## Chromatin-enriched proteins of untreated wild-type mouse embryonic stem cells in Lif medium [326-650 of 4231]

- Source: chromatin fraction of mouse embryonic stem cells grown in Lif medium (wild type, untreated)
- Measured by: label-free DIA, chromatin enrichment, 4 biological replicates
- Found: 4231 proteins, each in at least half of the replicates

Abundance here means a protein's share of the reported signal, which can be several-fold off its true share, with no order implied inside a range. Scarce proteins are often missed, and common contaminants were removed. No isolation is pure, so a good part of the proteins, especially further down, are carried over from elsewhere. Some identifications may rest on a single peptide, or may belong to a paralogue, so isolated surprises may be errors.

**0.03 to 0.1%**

| symbol | protein | usual location |
| --- | --- | --- |
| Actn4 | Alpha-actinin-4 | nucleus and cytoplasm |
| Arglu1 | Arginine and glutamate-rich protein 1 | nucleus and chromosome |
| Aurkb | Aurora kinase B | nucleus and chromosome |
| Bloc1s1 | Biogenesis of lysosome-related organelles complex 1 subunit 1 | mitochondrion and cytoplasm |
| Cdca8 | Borealin | nucleus and nucleolus |
| Champ1 | Chromosome alignment-maintaining phosphoprotein 1 | nucleus and chromosome |
| Ddx51 | ATP-dependent RNA helicase DDX51 | nucleus and nucleolus |
| Dhx33 | ATP-dependent RNA helicase DHX33 | nucleus and nucleolus |
| Dimt1 | Dimethyladenosine transferase | nucleus and nucleoplasm |
| Dnajb6 | DnaJ homolog subfamily B member 6 | cytoplasm and perinuclear region |
| Exosc6 | Exosome complex component MTR3 | cytoplasm and nucleus |
| Exosc9 | Exosome complex component RRP45 | cytoplasm and nucleus |
| Fubp3 | Far upstream element (FUSE) binding protein 3 |  |
| Fus | RNA-binding protein FUS | nucleus |
| Gnl3 | Guanine nucleotide-binding protein-like 3 | nucleus and nucleolus |
| Hdgfl2 | Hepatoma-derived growth factor-related protein 2 | cytoplasm and nucleus |
| Hmga2 | High mobility group protein HMGI-C | nucleus |
| Hnrnpr | Heterogeneous nuclear ribonucleoprotein Q |  |
| Hp1bp3 | Heterochromatin protein 1-binding protein 3 | nucleus and chromosome |
| Ilf3 | Interleukin enhancer-binding factor 3 | nucleus and nucleolus |
| Kdm5b | Lysine-specific demethylase 5B | nucleus |
| Kif20a | Kinesin-like protein KIF20A | Golgi and cytoplasm |
| Kpna4 | Importin subunit alpha-3 | cytoplasm and nucleus |
| Larp7 | La-related protein 7 | nucleus and nucleoplasm |
| Mcm3 | DNA replication licensing factor MCM3 | nucleus and chromosome |
| Mdc1 | Mediator of DNA damage checkpoint protein 1 | nucleus and chromosome |
| Mphosph8 | M-phase phosphoprotein 8 | nucleus and chromosome |
| Mta2 | Metastasis-associated protein MTA2 | nucleus |
| Mtf2 | Metal-response element-binding transcription factor 2 | nucleus |
| Naa40 | N-alpha-acetyltransferase 40 | cytoplasm and nucleus |
| Ndc1 | Nucleoporin NDC1 | nucleus and nuclear pore complex |
| Nup88 | Nuclear pore complex protein Nup88 | nucleus and nuclear pore complex |
| Orc5 | Origin recognition complex subunit 5 | nucleus and chromosome |
| Pabpc1 | Polyadenylate-binding protein 1 | cytoplasm and stress granule |
| Pelp1 | Proline-, glutamic acid- and leucine-rich protein 1 | nucleus and nucleolus |
| Phip | PH-interacting protein | nucleus |
| Pnn | Pinin | nucleus and cell junction |
| Ppan | Suppressor of SWI4 1 homolog | nucleus and nucleolus |
| Pphln1 | Periphilin-1 | nucleus and cytoplasm |
| Prpf6 | Pre-mRNA-processing factor 6 | nucleus and nucleoplasm |
| Rbm39 | RNA-binding protein 39 | nucleus |
| Rbpms | RNA-binding protein with multiple splicing | nucleus and cytoplasm |
| Rcc2 | Protein RCC2 | nucleus and nucleolus |
| Rpa1 | Replication protein A 70 kDa DNA-binding subunit | nucleus and pml body |
| Rpf1 | Ribosome production factor 1 | nucleus and nucleolus |
| Rpl35 | Large ribosomal subunit protein uL29 | cytoplasm |
| Rpl35a | Large ribosomal subunit protein eL33 | cytoplasm |
| Rpl8 | Large ribosomal subunit protein uL2 | cytoplasm |
| Rps5 | Small ribosomal subunit protein uS7 | cytoplasm and nucleus |
| Seh1l | Nucleoporin SEH1 | chromosome and centromere |
| Slx9 | Ribosome biogenesis protein SLX9 homolog | nucleus and nucleolus |
| Smc3 | Structural maintenance of chromosomes protein 3 | nucleus and chromosome |
| Snrnp70 | U1 small nuclear ribonucleoprotein 70 kDa | nucleus and nucleoplasm |
| Spin1 | Spindlin-1 | nucleus and cytoplasm |
| Srrt | Serrate RNA effector molecule homolog | nucleus and nucleoplasm |
| Tardbp | TAR DNA-binding protein 43 | nucleus and cytoplasm |
| Thoc1 | THO complex subunit 1 | nucleus and nucleoplasm |
| Urb2 | URB2 ribosome biogenesis 2 homolog (S. cerevisiae) |  |
| Utp15 | U3 small nucleolar RNA-associated protein 15 homolog | nucleus and nucleolus |
| Wdr18 | WD repeat-containing protein 18 | nucleus and nucleolus |
| Znf462 | Zinc finger protein 462 | nucleus |

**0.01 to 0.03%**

| gene | description | usual location |
| --- | --- | --- |
| Aaas | Aladin | nucleus and nuclear pore complex |
| Abcf1 | ATP-binding cassette sub-family F member 1 | cytoplasm and nucleus |
| Acta2 | Actin, aortic smooth muscle | cytoplasm and cytoskeleton |
| Actr8 | Actin-related protein 8 | nucleus and chromosome |
| Adnp | Activity-dependent neuroprotector homeobox protein | nucleus and chromosome |
| Aen | Apoptosis-enhancing nuclease | nucleus and nucleolus |
| Afg2a | ATPase family gene 2 protein homolog A | cytoplasm and mitochondrion |
| Ahdc1 | Transcription factor Gibbin | nucleus and chromosome |
| Arid1a | AT-rich interactive domain-containing protein 1A | nucleus |
| Atad2 | ATPase family AAA domain-containing protein 2 | nucleus |
| Atad2b | ATPase family, AAA domain containing 2B |  |
| Atad3a | ATPase family AAA domain-containing protein 3A | mitochondrion |
| Atad5 | ATPase family AAA domain-containing protein 5 | nucleus |
| Atp5f1a | ATP synthase F(1) complex subunit alpha, mitochondrial | mitochondrion and cell membrane |
| Atrx | Transcriptional regulator ATRX | nucleus and chromosome |
| Baz1a | Bromodomain adjacent to zinc finger domain protein 1A | nucleus |
| Bcl7c | B-cell CLL/lymphoma 7 protein family member C |  |
| Bptf | Bromodomain PHD finger transcription factor |  |
| Brd1 | Bromodomain-containing protein 1 | nucleus and chromosome |
| Brd2 | Bromodomain-containing protein 2 | nucleus and chromosome |
| Brwd1 | Bromodomain and WD repeat-containing protein 1 | cytoplasm and nucleus |
| Bub3 | Mitotic checkpoint protein BUB3 | nucleus and chromosome |
| C1qbp | Complement component 1 Q subcomponent-binding protein, mitochondrial | mitochondrion and nucleus |
| Capza2 | F-actin-capping protein subunit alpha-2 |  |
| Ccdc124 | Coiled-coil domain-containing protein 124 | cytoplasm and cytoskeleton |
| Ccdc137 | Coiled-coil domain-containing protein 137 | chromosome |
| Ccdc9 | Coiled-coil domain-containing protein 9 |  |
| Cdca5 | Sororin | nucleus and chromosome |
| Cdca7l | Cell division cycle-associated 7-like protein | cytoplasm and nucleus |
| Cdk9 | Cyclin-dependent kinase 9 | nucleus and cytoplasm |
| Cecr2 | Chromatin remodeling regulator CECR2 | nucleus |
| Cenpc | Centromere protein C | nucleus and chromosome |
| Cfap46 | Cilia and flagella associated protein 46 |  |
| Cftr | Cystic fibrosis transmembrane conductance regulator | apical cell membrane and early endosome membrane |
| Chd1 | Chromodomain-helicase-DNA-binding protein 1 | nucleus and cytoplasm |
| Chd7 | Chromodomain-helicase-DNA-binding protein 7 | nucleus |
| Ckap2 | Cytoskeleton-associated protein 2 | cytoplasm and cytoskeleton |
| Cmss1 | Protein CMSS1 |  |
| Cpsf1 | Cleavage and polyadenylation specificity factor subunit 1 | nucleus and nucleoplasm |
| Cpsf3 | Cleavage and polyadenylation specificity factor subunit 3 | nucleus |
| Crnkl1 | Crooked neck-like protein 1 | nucleus |
| Ctcf | Transcriptional repressor CTCF | nucleus and nucleoplasm |
| Ctdspl2 | CTD small phosphatase-like protein 2 |  |
| Cul4b | Cullin-4B | cytoplasm and nucleus |
| Ddx17 | Probable ATP-dependent RNA helicase DDX17 | nucleus and nucleolus |
| Dhx8 | ATP-dependent RNA helicase DHX8 | nucleus |
| Dmap1 | DNA methyltransferase 1-associated protein 1 | nucleus and cytoplasm |
| Drap1 | Dr1-associated corepressor | nucleus |
| Eef2 | Elongation factor 2 | cytoplasm and nucleus |
| Ehmt2 | Histone-lysine N-methyltransferase EHMT2 | nucleus and chromosome |
| Eif2s1 | Eukaryotic translation initiation factor 2 subunit 1 | cytoplasm and stress granule |
| Eif3d | Eukaryotic translation initiation factor 3 subunit D | cytoplasm |
| Eno1 | Alpha-enolase | cytoplasm and cell membrane |
| Esf1 | ESF1 homolog | nucleus and nucleolus |
| Exosc10 | Exosome complex component 10 | cytoplasm and nucleus |
| Exosc2 | Exosome complex component RRP4 | cytoplasm and nucleus |
| Frg1 | Protein FRG1 | nucleus and cajal body |
| Fsaf1 | 40S small subunit processome assembly factor 1 | chromosome and nucleus |
| Gipc1 | PDZ domain-containing protein GIPC1 | cytoplasm and membrane |
| Gnl2 | Nucleolar GTP-binding protein 2 | nucleus and nucleolus |
| Grwd1 | Glutamate-rich WD repeat-containing protein 1 | nucleus and nucleolus |
| H1f10 | H1 histone family, member X |  |
| H2ax | Histone H2AX | nucleus and chromosome |
| Hcfc1 | Host cell factor 1 | nucleus and cytoplasm |
| Hdac2 | Histone deacetylase 2 | nucleus and cytoplasm |
| Hmgb2 | High mobility group protein B2 | nucleus and chromosome |
| Hnrnpa0 | Heterogeneous nuclear ribonucleoprotein A0 | nucleus |
| Hsp90aa1 | Heat shock protein HSP 90-alpha | nucleus and cytoplasm |
| Hsp90b1 | Endoplasmin | endoplasmic reticulum and sarcoplasmic reticulum lumen |
| Hspa9 | Stress-70 protein, mitochondrial | mitochondrion and nucleus |
| Igf2bp2 | Insulin-like growth factor 2 mRNA-binding protein 2 | nucleus and cytoplasm |
| Ik | Protein Red | nucleus and nucleoplasm |
| Jarid2 | Protein Jumonji | nucleus |
| Kat7 | Histone acetyltransferase KAT7 | nucleus and chromosome |
| Kdm2b | Lysine-specific demethylase 2B | nucleus and nucleolus |
| Kif20b | Kinesin-like protein KIF20B | nucleus and cytoplasm |
| Kif2c | Kinesin-like protein KIF2C | cytoplasm and cytoskeleton |
| Kifc1 | Kinesin-like protein KIFC1 | nucleus and cytoplasm |
| Kifc5b | Kinesin-like protein |  |
| Knop1 | Lysine-rich nucleolar protein 1 | nucleus and nucleolus |
| Kpna6 | Importin subunit alpha-7 | cytoplasm |
| L3mbtl2 | Lethal(3)malignant brain tumor-like protein 2 | nucleus |
| Las1l | Ribosomal biogenesis protein LAS1L | nucleus and nucleolus |
| Lire1 | LINE-1 retrotransposable element ORF1 protein | nucleus and nucleolus |
| Macroh2a2 | Core histone macro-H2A.2 | nucleus and chromosome |
| Mcm2 | DNA replication licensing factor MCM2 | nucleus and chromosome |
| Mcm3ap | Germinal-center associated nuclear protein | cytoplasm and nucleus |
| Mcm4 | DNA replication licensing factor MCM4 | nucleus and chromosome |
| Mcm5 | DNA replication licensing factor MCM5 | nucleus and chromosome |
| Mcm6 | DNA replication licensing factor MCM6 | nucleus and chromosome |
| Mcm7 | DNA replication licensing factor MCM7 | nucleus and chromosome |
| Mdn1 | Midasin |  |
| Meaf6 | Chromatin modification-related protein MEAF6 | nucleus and nucleolus |
| Metap1 | Methionine aminopeptidase 1 | cytoplasm |
| Mettl16 | RNA N(6)-adenosine-methyltransferase METTL16 | nucleus and cytoplasm |
| Mfap1a/Mfap1b | Microfibrillar-associated protein 1A | nucleus |
| Mga | MAX gene-associated protein | nucleus |
| Morf4l1 | Mortality factor 4-like protein 1 |  |
| Mphosph10 | U3 small nucleolar ribonucleoprotein protein MPP10 | nucleus and nucleolus |
| Msh6 | DNA mismatch repair protein Msh6 | nucleus and chromosome |
| Myh10 | Myosin-10 | cell projection and lamellipodium |
| Myh9 | Myosin-9 | cytoplasm and cytoskeleton |
| Ncbp1 | Nuclear cap-binding protein subunit 1 | nucleus and cytoplasm |
| Ncbp2 | Nuclear cap-binding protein subunit 2 | nucleus and cytoplasm |
| Ncoa5 | Nuclear receptor coactivator 5 | nucleus |
| Nifk | MKI67 FHA domain-interacting nucleolar phosphoprotein | nucleus and nucleolus |
| Nipbl | Nipped-B-like protein | nucleus and chromosome |
| Nol7 | U3 small nucleolar RNA-associated protein NOL7 | nucleus and nucleolus |
| Nol8 | Nucleolar protein 8 | nucleus and nucleolus |
| Nol9 | Polynucleotide 5'-hydroxyl-kinase NOL9 | nucleus and nucleolus |
| Nop16 | Nucleolar protein 16 | nucleus and nucleolus |
| Nop9 | Nucleolar protein 9 |  |
| Nrf1 | Nuclear respiratory factor 1 | nucleus |
| Nsd1 | Histone-lysine N-methyltransferase, H3 lysine-36 specific | nucleus and chromosome |
| Numa1 | Nuclear mitotic apparatus protein 1 | nucleus and nucleoplasm |
| Nup188 | Nucleoporin NUP188 | nucleus and nuclear pore complex |
| Nup214 | Nuclear pore complex protein Nup214 | nucleus and nuclear pore complex |
| Nup54 | Nuclear pore complex protein Nup54 | nucleus and nuclear pore complex |
| Ogt | UDP-N-acetylglucosamine--peptide N-acetylglucosaminyltransferase 110 kDa subunit | cytoplasm and nucleus |
| Orc2 | Origin recognition complex subunit 2 | nucleus |
| Orc3 | Origin recognition complex subunit 3 | nucleus and chromosome |
| Orc4 | Origin recognition complex subunit 4 | nucleus |
| Pa2g4 | Proliferation-associated protein 2G4 | cytoplasm and nucleus |
| Parp1 | Poly [ADP-ribose] polymerase 1 | chromosome and nucleus |
| Pcid2 | PCI domain-containing protein 2 | cytoplasm and nucleus |
| Pcna | Proliferating cell nuclear antigen | nucleus |
| Pds5b | Sister chromatid cohesion protein PDS5 homolog B | nucleus |
| Pkm | Pyruvate kinase PKM | cytoplasm and nucleus |
| Plekha7 | Pleckstrin homology domain-containing family A member 7 | cell junction and adherens junction |
| Pno1 | RNA-binding protein PNO1 | nucleus and nucleolus |
| Pogz | Pogo transposable element with ZNF domain | nucleus and chromosome |
| Polr1a | DNA-directed RNA polymerase I subunit RPA1 | nucleus and nucleolus |
| Polr1b | DNA-directed RNA polymerase I subunit RPA2 | nucleus and nucleolus |
| Polr1g | DNA-directed RNA polymerase I subunit RPA34 | nucleus and nucleolus |
| Polr2a | DNA-directed RNA polymerase II subunit RPB1 | nucleus and cytoplasm |
| Polr2b | DNA-directed RNA polymerase II subunit RPB2 | nucleus |
| Polr2e | DNA-directed RNA polymerases I, II, and III subunit RPABC1 | nucleus and nucleolus |
| Polr2h | DNA-directed RNA polymerases I, II, and III subunit RPABC3 | nucleus and nucleolus |
| Pom121 | Nuclear envelope pore membrane protein POM 121 | nucleus and nuclear pore complex |
| Ppia | Peptidyl-prolyl cis-trans isomerase A | cytoplasm and secreted |
| Ppib | Peptidyl-prolyl cis-trans isomerase B | endoplasmic reticulum and melanosome |
| Ppig | Peptidyl-prolyl cis-trans isomerase G | nucleus |
| Ppp1cb | Serine/threonine-protein phosphatase PP1-beta catalytic subunit | cytoplasm and nucleus |
| Ppp1cc | Serine/threonine-protein phosphatase PP1-gamma catalytic subunit | cytoplasm and nucleus |
| Ppp2ca | Serine/threonine-protein phosphatase 2A catalytic subunit alpha isoform | cytoplasm and nucleus |
| Prdx4 | Peroxiredoxin-4 | cytoplasm and endoplasmic reticulum |
| Prpf3 | U4/U6 small nuclear ribonucleoprotein Prp3 | nucleus |
| Prpf31 | U4/U6 small nuclear ribonucleoprotein Prp31 | nucleus and cajal body |
| Prpf4 | U4/U6 small nuclear ribonucleoprotein Prp4 | nucleus |
| Prpf40a | Pre-mRNA-processing factor 40 homolog A | nucleus |
| Pspc1 | Paraspeckle component 1 | nucleus and nucleolus |
| Pwp1 | Periodic tryptophan protein 1 homolog | nucleus and nucleolus |
| Pwwp3a | PWWP domain-containing DNA repair factor 3A | nucleus |
| Q80WR5 | UPF0688 protein C1orf174 homolog | nucleus |
| Racgap1 | Rac GTPase-activating protein 1 | nucleus and cytoplasm |
| Rack1 | Small ribosomal subunit protein RACK1 | cell membrane and cytoplasm |
| Rad21 | Double-strand-break repair protein rad21 homolog | nucleus and chromosome |
| Rae1 | mRNA export factor | cytoplasm and nucleus |
| Rbbp5 | Retinoblastoma-binding protein 5 | nucleus |
| Rbm10 | RNA-binding protein 10 | nucleus |
| Rbm15 | RNA-binding protein 15 | nucleus and nucleoplasm |
| Rbm17 | Splicing factor 45 | nucleus |
| Rbm25 | RNA-binding protein 25 | nucleus and cytoplasm |
| Rbm3 | RNA-binding protein 3 | nucleus and cytoplasm |
| Rbm5 | RNA-binding protein 5 | nucleus |
| Rbm8a | RNA-binding protein 8A | nucleus and cytoplasm |
| Rfc2 | Replication factor C subunit 2 | nucleus |
| Rfc5 | Replication factor C subunit 5 | nucleus |
| Rnps1 | RNA-binding protein with serine-rich domain 1 | nucleus and cytoplasm |
| Rpl10a | Large ribosomal subunit protein uL1 | cytoplasm |
| Rpl10l | Large ribosomal subunit protein uL16-like | cytoplasm |
| Rpl13a | Large ribosomal subunit protein uL13 | cytoplasm |
| Rpl18a | Large ribosomal subunit protein eL20 | cytoplasm |
| Rpl19 | Large ribosomal subunit protein eL19 | cytoplasm |
| Rpl21 | Large ribosomal subunit protein eL21 | cytoplasm and cytosol |
| Rpl23 | Large ribosomal subunit protein uL14 | cytoplasm |
| Rpl36a | Large ribosomal subunit protein eL42 | cytoplasm |
| Rplp0 | Large ribosomal subunit protein uL10 | nucleus and cytoplasm |
| Rps11 | Small ribosomal subunit protein uS17 | cytoplasm and nucleus |
| Rps19 | Small ribosomal subunit protein eS19 | cytoplasm and nucleus |
| Rps2 | Small ribosomal subunit protein uS5 | cytoplasm and nucleus |
| Rps27 | Small ribosomal subunit protein eS27 | cytoplasm and nucleus |
| Rps27l | Small ribosomal subunit protein eS27-like |  |
| Rps4x | Small ribosomal subunit protein eS4 | cytoplasm and nucleus |
| Rrp15 | RRP15-like protein |  |
| Rrp7a | Ribosomal RNA-processing protein 7 homolog A | nucleus and nucleolus |
| Safb2 | Scaffold attachment factor B2 | cytoplasm and nucleus |
| Sall1 | Sal-like protein 1 | nucleus |
| Sarnp | SAP domain-containing ribonucleoprotein | nucleus |
| Sart1 | U4/U6.U5 tri-snRNP-associated protein 1 | nucleus |
| Senp3 | Sentrin-specific protease 3 | nucleus and nucleolus |
| Senp6 | Sentrin-specific protease 6 | nucleus |
| Sf3a1 | Splicing factor 3A subunit 1 | nucleus |
| Slc25a4 | ADP/ATP translocase 1 | mitochondrion and membrane |
| Smarca1 | SWI/SNF-related matrix-associated actin-dependent regulator of chromatin subfamily A member 1 | nucleus |
| Smarcc1 | SWI/SNF complex subunit SMARCC1 | nucleus and cytoplasm |
| Smarcd1 | SWI/SNF-related matrix-associated actin-dependent regulator of chromatin subfamily D member 1 | nucleus |
| Smarce1 | SWI/SNF-related matrix-associated actin-dependent regulator of chromatin subfamily E member 1 | nucleus |
| Smchd1 | Structural maintenance of chromosomes flexible hinge domain-containing protein 1 | chromosome |
| Smndc1 | Survival of motor neuron-related-splicing factor 30 | nucleus and cajal body |
| Smpd4 | Sphingomyelin phosphodiesterase 4 | endoplasmic reticulum and Golgi |
| Smu1 | WD40 repeat-containing protein SMU1 | cytoplasm and nucleus |
| Snrpa | U1 small nuclear ribonucleoprotein A | nucleus |
| Snrpb2 | U2 small nuclear ribonucleoprotein B'' | nucleus |
| Son | Protein SON | nucleus |
| Spout1 | 28S rRNA (uridine-N(3))-methyltransferase | cytoplasm and cytoskeleton |
| Sptan1 | Spectrin alpha chain, non-erythrocytic 1 | cytoplasm and cytoskeleton |
| Sptbn1 | Spectrin beta chain, non-erythrocytic 1 | cytoplasm and cytoskeleton |
| Srbd1 | S1 RNA-binding domain-containing protein 1 |  |
| Srcap | Snf2-related CREBBP activator protein |  |
| Srfbp1 | Serum response factor-binding protein 1 | cytoplasm and perinuclear region |
| Srrm2 | Serine/arginine repetitive matrix protein 2 | nucleus |
| Srsf9 | Serine/arginine-rich splicing factor 9 | nucleus |
| Ssb | Lupus La protein homolog | nucleus |
| Strbp | Spermatid perinuclear RNA-binding protein | cytoplasm and cytoskeleton |
| Sub1 | Activated RNA polymerase II transcriptional coactivator p15 | nucleus |
| Sumo1 | Small ubiquitin-related modifier 1 | nucleus and cytoplasm |
| Supt5h | Transcription elongation factor SPT5 | nucleus |
| Supt6h | Transcription elongation factor SPT6 | nucleus |
| Suv39h2 | Histone-lysine N-methyltransferase SUV39H2 | nucleus and chromosome |
| Suz12 | Polycomb protein Suz12 | nucleus and chromosome |
| Tcf7l1 | Transcription factor 7-like 1 | nucleus |
| Tcof1 | Treacle protein | nucleus and nucleolus |
| Terf1 | Telomeric repeat-binding factor 1 | nucleus and chromosome |
| Tet1 | Methylcytosine dioxygenase TET1 | nucleus and chromosome |
| Tex10 | Testis-expressed protein 10 | nucleus and nucleolus |
| Thoc2 | THO complex subunit 2 | nucleus and cytoplasm |
| Thoc6 | THO complex subunit 6 homolog | nucleus |
| Tial1 | Nucleolysin TIAR | nucleus and cytoplasm |
| Top2b | DNA topoisomerase 2-beta | nucleus and nucleolus |
| Tpm3 | Tropomyosin alpha-3 chain | cytoplasm and cytoskeleton |
| Tpx2 | Targeting protein for Xklp2 | nucleus and cytoplasm |
| Tra2a | Transformer-2 protein homolog alpha | nucleus |
| Tra2b | Transformer-2 protein homolog beta | nucleus |
| U2af1 | Splicing factor U2AF 35 kDa subunit | nucleus |
| Usp39 | Ubiquitin carboxyl-terminal hydrolase 39 | nucleus |
| Utf1 | Undifferentiated embryonic cell transcription factor 1 | nucleus |
| Utp23 | rRNA-processing protein UTP23 homolog | nucleus and nucleolus |
| Utp25 | U3 small nucleolar RNA-associated protein 25 homolog | nucleus and nucleolus |
| Utp3 | Something about silencing protein 10 | nucleus and nucleolus |
| Vrk3 | Serine/threonine-protein kinase VRK3 | nucleus and cytoplasm |
| Vrtn | Vertnin | nucleus |
| Wdr6 | tRNA (34-2'-O)-methyltransferase regulator WDR6 | cytoplasm |
| Wdr89 | WD repeat-containing protein 89 |  |
| Wiz | Protein Wiz | nucleus |
| Xab2 | Pre-mRNA-splicing factor SYF1 | nucleus |
| Xrcc5 | X-ray repair cross-complementing protein 5 | nucleus and nucleolus |
| Xrn2 | 5'-3' exoribonuclease 2 | nucleus and nucleolus |
| Yy1 | Transcriptional repressor protein YY1 | nucleus and cytoplasm |
| Zc3h11a | Zinc finger CCCH domain-containing protein 11A | nucleus |
| Zfp292 | Zinc finger protein 292 | nucleus |
| Zfp532 | Zinc finger protein 532 |  |
| Zic2 | Zinc finger protein ZIC 2 | nucleus and cytoplasm |
| Zmym4 | Zinc finger MYM-type protein 4 |  |
| Zmynd8 | Zinc finger, MYND-type containing 8 |  |
| Znf207 | BUB3-interacting and GLEBS motif-containing protein ZNF207 | nucleus and chromosome |
| Znf219 | Zinc finger protein 219 | nucleus |
| Znf280c | Zinc finger protein 280C | nucleus |
| Znf281 | Zinc finger protein 281 | nucleus |
| Znf296 | Zinc finger protein 296 | nucleus |
| Znf326 | DBIRD complex subunit ZNF326 | nucleus |
| Znf512 | Zinc finger protein 512 | nucleus |
| Znf638 | Zinc finger protein 638 | nucleus |
| Zscan10 | Zinc finger and SCAN domain-containing protein 10 | nucleus |